# CG16826 (GH18178p), Drosophila melanogaster

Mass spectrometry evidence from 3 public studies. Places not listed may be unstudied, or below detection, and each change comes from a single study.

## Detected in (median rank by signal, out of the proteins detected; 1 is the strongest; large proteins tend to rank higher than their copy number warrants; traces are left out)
• head | #1800 of 5300 (1 study)
• whole body | #1500 of 3100 (1 study)

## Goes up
• salm knockdown vs wild type — indirect flight muscles of adult Drosophila melanogaster — 3.7× (n=2)